Homo sapiens WDR77 (Methylosome protein WDR77) [Q9BQA1] (entries 1 to 228 of 913)

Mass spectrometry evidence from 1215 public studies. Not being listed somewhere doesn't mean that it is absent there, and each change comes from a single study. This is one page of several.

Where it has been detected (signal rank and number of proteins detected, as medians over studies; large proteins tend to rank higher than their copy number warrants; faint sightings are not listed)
- perirhinal cortex  no. 160 of 4900 (1 study)
- entorhinal cortex  no. 230 of 4800 (1 study)
- IMR-90 cells  no. 370 of 7500 (1 study)
- CA1 region of hippocampus  no. 320 of 5300 (1 study)
- iPSC-derived midbrain progenitor cells  no. 360 of 6700 (1 study)
- D283 Med cells  no. 440 of 9600 (1 study)
- HEK293A cells  no. 320 of 4400 (1 study)
- blood  no. 290 of 3400 (1 study)
- jejunal enteroids  no. 500 of 6700 (1 study)
- medulloblastoma tumor  no. 560 of 8300 (1 study)
- QBI-293 cells  no. 530 of 7000 (1 study)
- Flp-In 293 cells  no. 560 of 7700 (1 study)
- HEK293 Flp-In cells  no. 600 of 8400 (1 study)
- OV81.2 cells  no. 560 of 7200 (1 study)
- PSN1 cells  no. 650 of 8900 (1 study)
- KM12SM cells  no. 600 of 6700 (1 study)
- LUHMES cells  no. 510 of 4700 (2 studies, 420 to 600)
- 1321N1 cells  no. 780 of 11000 (1 study)
- JHOC-5 cells  no. 650 of 6900 (2 studies, 610 to 690)
- LP-1 cells  no. 750 of 8100 (1 study)
- H1299 cells  no. 730 of 7300 (3 studies, 380 to 4100)
- OVCAR-8 cells  no. 670 of 6000 (3 studies, 360 to 1800)
- medulloblastoma  no. 770 of 7700 (2 studies, 540 to 1000)
- A2780 cells  no. 760 of 7300 (3 studies, 580 to 1000)
- LM3 cells  no. 650 of 5300 (1 study)
- lymphoma cell lines  no. 870 of 9100 (1 study)
- trophectoderm-like cells  no. 860 of 8600 (1 study)
- Merkel cell carcinoma xenograft tumor (Homo sapiens with Mus musculus)  no. 990 of 11000 (1 study)
- KM12C cells  no. 790 of 6800 (1 study)
- NCI-H660 cells  no. 950 of 9500 (1 study)
- EA.hy926 cells  no. 870 of 7900 (2 studies, 780 to 960)
- differentiated neurons  no. 560 of 3200 (1 study)
- SK-N-BE(2)-C cells  no. 690 of 4700 (1 study)
- skin organoid epidermis  no. 850 of 7100 (1 study)
- brain endothelial cells  no. 960 of 8500 (1 study)
- B-ALL cells  no. 450 of 1800 (1 study)
- PC-3 and PC-3M cells  no. 550 of 2600 (1 study)
- 143B cells  no. 720 of 4500 (1 study)
- HAP1 cells  no. 900 of 7000 (12 studies, middle half 680 to 1300)
- SUP-T1 cells  no. 560 of 2700 (2 studies, 470 to 650)
- SCaBER cells  no. 800 of 5400 (1 study)
- Jurkat cells  no. 860 of 6200 (17 studies, middle half 720 to 1300)
- K562 cells  no. 850 of 5900 (24 studies, middle half 650 to 1200)
- skin tumor  no. 890 of 6500 (1 study)
- COR-L24 cells  no. 1000 of 8500 (1 study)
- ES-2 cells  no. 770 of 4800 (1 study)
- DU145 cells  no. 880 of 6200 (2 studies, 700 to 1100)
- HepG2 cells  no. 860 of 5800 (21 studies, middle half 610 to 1200)
- OECM-1 cells  no. 930 of 6700 (1 study)
- HEK293 cells  no. 880 of 5900 (49 studies, middle half 600 to 1100)
- HD-MB03 cells  no. 750 of 4300 (2 studies, 430 to 1100)
- LS180 cells  no. 1200 of 11000 (1 study)
- Huh7 xenograft tumor (Homo sapiens with Mus musculus)  no. 760 of 4400 (1 study)
- KM12 cells  no. 940 of 6700 (1 study)
- imBMEP-A cells  no. 680 of 3500 (1 study)
- choroid plexus organoids  no. 920 of 6300 (1 study)
- T-REx-293 cells  no. 980 of 7100 (2 studies, 970 to 990)
- cardiac endothelial cells  no. 1100 of 8400 (1 study)
- HEK293T cells  no. 860 of 5300 (46 studies, middle half 610 to 1400)
- CHP-212 cells  no. 520 of 1900 (1 study)
- Huh7 cells  no. 1000 of 7200 (11 studies, middle half 790 to 2200)
- LNCaP cells  no. 920 of 6000 (7 studies, 460 to 1600)
- Patu-T cells  no. 640 of 2800 (1 study)
- neural stem cells  no. 1100 of 8400 (2 studies, 1000 to 1200)
- glioblastoma cells  no. 970 of 6400 (5 studies, 500 to 2900)
- IGROV1 cells  no. 880 of 5200 (1 study)
- HCC1937 cells  no. 780 of 4100 (1 study)
- cultured adipocytes  no. 970 of 6000 (1 study)
- SW1463 cells  no. 1200 of 8600 (1 study)
- induced pluripotent stem cells  no. 1100 of 7000 (20 studies, middle half 900 to 1300)
- SaOS-2 cells  no. 930 of 5400 (2 studies, 590 to 1300)
- kidney endothelial cells  no. 1200 of 8500 (1 study)
- SNU-387 cells  no. 1000 of 6300 (2 studies, 780 to 1200)
- lung endothelial cells  no. 1200 of 8500 (1 study)
- iPSC-derived cardiomyocyte differentiation culture  no. 840 of 4400 (1 study)
- IMR-32 cells  no. 730 of 3200 (1 study)
- liver endothelial cells  no. 1200 of 8400 (1 study)
- blood outgrowth endothelial cells  no. 1200 of 8300 (1 study)
- EGI-1 cells  no. 1000 of 5800 (1 study)
- MDA-MB-415 cells  no. 840 of 4000 (1 study)
- aortic smooth muscle cells  no. 970 of 5300 (1 study)
- KURAMOCHI cells  no. 960 of 5100 (1 study)
- LN-229 cells  no. 730 of 2900 (1 study)
- Ewing sarcoma cells  no. 1200 of 7300 (1 study)
- JeKo-1 cells  no. 1000 of 5500 (1 study)
- pluripotent stem cells  no. 1000 of 5600 (1 study)
- SK-MEL-2 cells  no. 1100 of 6600 (1 study)
- neuroepithelial stem cells  no. 790 of 3200 (1 study)
- SW480 cells  no. 1100 of 6500 (9 studies, middle half 960 to 1400)
- CCRF-CEM cells  no. 840 of 3600 (1 study)
- HEL cells  no. 1000 of 5500 (1 study)
- Flp-In T-REx 293 cells  no. 1300 of 8300 (1 study)
- MO3.13 cells  no. 790 of 3200 (1 study)
- articular chondrocytes  no. 1200 of 7200 (1 study)
- LPS141 cells  no. 1200 of 6600 (1 study)
- lens  no. 420 of 880 (2 studies, 320 to 520)
- H4 cells  no. 1000 of 5100 (1 study)
- H441 cells  no. 1300 of 7700 (2 studies, 1000 to 1500)
- neural progenitor cells  no. 1200 of 6500 (4 studies, 860 to 1500)
- sperm  no. 830 of 3300 (8 studies, middle half 690 to 940)
- iPSC-derived neural stem cells (Homo sapiens with Zika virus)  no. 570 of 1500 (1 study)
- OPM-2 cells  no. 1300 of 8100 (1 study)
- VL-17A cells  no. 1200 of 6100 (1 study)
- SU-DIPGXIII cells  no. 760 of 2600 (1 study)
- SW620 cells  no. 1100 of 5000 (6 studies, 660 to 2000)
- HPB-ALL cells  no. 850 of 3200 (1 study)
- embryo  no. 520 of 1200 (1 study)
- LX-2 cells  no. 1300 of 7300 (2 studies, 810 to 1800)
- LS174T cells  no. 1000 of 4700 (2 studies, 960 to 1100)
- NT2 cells  no. 1200 of 6100 (2 studies, 1100 to 1200)
- HMEC-1 cells  no. 880 of 3300 (1 study)
- OVSAHO cells  no. 1100 of 5000 (1 study)
- RT-112 cells  no. 770 of 2600 (2 studies, 590 to 960)
- prostate cancer cells  no. 1300 of 7100 (3 studies, 880 to 2700)
- HEK293T cells (Homo sapiens with Human immunodeficiency virus 2)  no. 440 of 810 (1 study)
- telencephalic organoids  no. 1200 of 5900 (1 study)
- A549-ACE2 cells  no. 1100 of 5400 (2 studies, 930 to 1300)
- HEK293T cells (Homo sapiens with Human immunodeficiency virus 1)  no. 460 of 880 (1 study)
- KBM-7 cells  no. 1300 of 7500 (1 study)
- iPSC-derived neurons  no. 1300 of 6800 (6 studies, 670 to 2000)
- OCI-AML3 cells  no. 1000 of 4300 (3 studies, 940 to 1800)
- AGS cells  no. 1100 of 5300 (3 studies, 790 to 1300)
- Panc-1 cells  no. 1200 of 5900 (7 studies, 700 to 2500)
- hESC-derived organoids  no. 1300 of 7200 (1 study)
- P12-ICHIKAWA cells  no. 910 of 3300 (1 study)
- NCI-H2030 cells  no. 1200 of 5600 (2 studies, 780 to 1600)
- SCC13 cells  no. 1000 of 4400 (1 study)
- HUVEC-CS cells  no. 1200 of 5900 (1 study)
- epidermis of skin equivalent  no. 960 of 3700 (1 study)
- A549-ACE2 cells (Homo sapiens with Severe acute respiratory syndrome coronavirus 2)  no. 1200 of 5400 (2 studies, 1000 to 1300)
- PEER cells  no. 930 of 3400 (1 study)
- CaOV3 cells  no. 1100 of 5000 (1 study)
- bronchial epithelial cells (Homo sapiens with Severe acute respiratory syndrome-related coronavirus)  no. 1200 of 5400 (1 study)
- SUM159PT cells  no. 1200 of 6000 (4 studies, 820 to 2300)
- hTERT RPE-1 cells  no. 1400 of 7100 (3 studies, 1100 to 3800)
- A549-ACE2 cells (Homo sapiens with Severe acute respiratory syndrome-related coronavirus)  no. 1200 of 5700 (1 study)
- BT-474 cells  no. 1300 of 6100 (3 studies, 1000 to 1300)
- VCaP cells  no. 1300 of 6300 (2 studies, 1200 to 1400)
- iPSC-derived neural stem cells  no. 630 of 1500 (1 study)
- ALL-SIL cells  no. 940 of 3300 (1 study)
- OVCAR-3 cells  no. 1400 of 7300 (3 studies, 1200 to 2400)
- RD cells  no. 1400 of 7700 (2 studies, 800 to 2100)
- OMM2.5 cells  no. 950 of 3400 (1 study)
- A431 cells  no. 1300 of 6200 (4 studies, 1100 to 2000)
- iPSC-derived midbrain dopaminergic neurons  no. 1400 of 6800 (2 studies, 940 to 1800)
- MCF10A cells  no. 1200 of 5600 (9 studies, middle half 920 to 1500)
- UM-UC-3 cells  no. 1100 of 4100 (2 studies, 810 to 1300)
- HT-29 cells  no. 1400 of 7500 (5 studies, 900 to 3500)
- MV4-11 cells  no. 1300 of 6300 (6 studies, 940 to 2000)
- organotypic epidermis  no. 1400 of 6700 (1 study)
- iPSC-derived dopaminergic neurons  no. 1600 of 8800 (1 study)
- NCI-H23 cells  no. 1200 of 5400 (2 studies, 370 to 2100)
- mobilized peripheral blood CD34+ cells  no. 1500 of 8300 (1 study)
- Ramos cells  no. 1100 of 4500 (5 studies, 730 to 1500)
- BeWo b30 cells  no. 1100 of 4000 (1 study)
- KARPAS-45 cells  no. 970 of 3400 (1 study)
- AC16 cells  no. 1400 of 6500 (2 studies, 1300 to 1400)
- Huh7 cells (Homo sapiens with Poliovirus)  no. 710 of 1800 (1 study)
- MOLT-16 cells  no. 980 of 3400 (1 study)
- induced neurons  no. 1300 of 5400 (4 studies, 820 to 2400)
- NT2-D1 cells  no. 1200 of 4800 (1 study)
- MFM223 and MDA-MB-231 cells  no. 1400 of 6900 (1 study)
- red blood cells  no. 500 of 840 (3 studies, 480 to 530)
- BT12 cells  no. 840 of 2400 (1 study)
- HCT-15 cells  no. 1300 of 5900 (2 studies, 530 to 2100)
- HBEC3-KT cells  no. 1200 of 4600 (1 study)
- leukemic stem/progenitor cells  no. 1500 of 7800 (1 study)
- infected red blood cells (Plasmodium falciparum with Homo sapiens)  no. 760 of 1900 (1 study)
- H4 neuroglioma cells  no. 1000 of 3500 (1 study)
- jejunal mucosa  no. 1400 of 6400 (1 study)
- DLD-1 cells  no. 1100 of 3800 (9 studies, middle half 1000 to 1300)
- H460 cells  no. 1200 of 4800 (2 studies, 810 to 1600)
- MCF-7 cells  no. 1200 of 4700 (29 studies, middle half 950 to 2100)
- exocrine pancreas  no. 1400 of 5800 (2 studies, 1200 to 1500)
- U2OS cells  no. 1300 of 5200 (18 studies, middle half 1200 to 1700)
- A673 cells  no. 1400 of 5900 (2 studies, 1100 to 1700)
- brainstem  no. 1100 of 4000 (1 study)
- bronchial epithelial cells (Homo sapiens with Severe acute respiratory syndrome coronavirus 2)  no. 1300 of 5400 (1 study)
- A431/CCKBR cells  no. 1100 of 3500 (1 study)
- MelJuSo cells  no. 1300 of 5000 (2 studies, 920 to 1600)
- HT-1080 cells  no. 1300 of 5000 (5 studies, 1100 to 1800)
- prostate cancer organoids  no. 1500 of 7100 (1 study)
- BE(2)-C cells  no. 1300 of 5400 (2 studies, 950 to 1700)
- SW480 and SW620 cells  no. 1100 of 3700 (1 study)
- SK-N-BE(2) cells  no. 1500 of 6600 (2 studies, 970 to 2000)
- brainstem organoids  no. 990 of 3000 (1 study)
- HCT116 cells  no. 1300 of 5300 (33 studies, middle half 1100 to 1600)
- LOUCY cells  no. 1100 of 3600 (1 study)
- aortic endothelial cells  no. 1400 of 6100 (2 studies, 910 to 2000)
- melanoma  no. 1600 of 7300 (3 studies, 770 to 3700)
- cortical plate  no. 940 of 2600 (1 study)
- N/TERT keratinocytes  no. 1300 of 4700 (1 study)
- LGG275 astrocytoma cells  no. 1300 of 5300 (1 study)
- PC-3 cells  no. 1500 of 6400 (9 studies, middle half 1200 to 1600)
- SH-SY5Y cells  no. 1600 of 7300 (14 studies, middle half 1100 to 2100)
- HL-60 cells  no. 1300 of 4600 (6 studies, 860 to 1700)
- DKFZ-BT40 cells  no. 1400 of 5600 (1 study)
- HSB-2 cells  no. 1100 of 3300 (1 study)
- BJ-5ta cells  no. 1500 of 6400 (1 study)
- iPSC-derived endothelial cells  no. 1500 of 6700 (1 study)
- coronary artery endothelial cells  no. 1300 of 4700 (3 studies, 500 to 1600)
- brain microvascular endothelial cells  no. 1300 of 4900 (5 studies, 1100 to 1600)
- cardiac organoids  no. 1400 of 5200 (2 studies, 1000 to 1700)
- RMG-1 cells  no. 950 of 2500 (1 study)
- tumor pericytes  no. 1400 of 5600 (1 study)
- NIH:OVCAR-3 cells  no. 1300 of 4900 (1 study)
- cholangiocytes  no. 1600 of 7500 (1 study)
- MIA PaCa-2 cells  no. 1400 of 5200 (12 studies, middle half 1000 to 2000)
- JSQ-3 cells  no. 1100 of 3300 (1 study)
- hematopoietic stem cells  no. 1100 of 3500 (1 study)
- HEK293T cells (Homo sapiens with Severe acute respiratory syndrome coronavirus 2)  no. 1400 of 5200 (1 study)
- HPDE cells  no. 960 of 2500 (1 study)
- HaCaT cells  no. 1300 of 4900 (6 studies, 470 to 2800)
- umbilical vein endothelial cells  no. 1500 of 5900 (3 studies, 1000 to 1700)
- dentate gyrus  no. 1300 of 4900 (1 study)
- GAMG cells  no. 1600 of 7000 (2 studies)
- SK-MEL-239 cells  no. 1300 of 4700 (1 study)
- colon organoids  no. 1100 of 3300 (3 studies, 910 to 1800)
- 22Rv1 cells  no. 1400 of 5100 (8 studies, middle half 1200 to 2400)
- germinal vesicle oocytes  no. 1500 of 6000 (1 study)
- astrocytes  no. 1200 of 4000 (3 studies, 1100 to 2900)
- BEAS-2B cells  no. 1400 of 5100 (2 studies, 1300 to 1500)
- glioblastoma stem cells  no. 1100 of 3400 (1 study)
- T cells  no. 1200 of 3900 (6 studies, 740 to 3200)
- Huh7 cells (Homo sapiens with Zika virus)  no. 830 of 1800 (1 study)
- SK-BR-3 cells  no. 1300 of 4500 (2 studies)
- SCC-25 cells  no. 1100 of 3300 (1 study)
- pancreatic cancer cells  no. 1700 of 7000 (2 studies, 940 to 2400)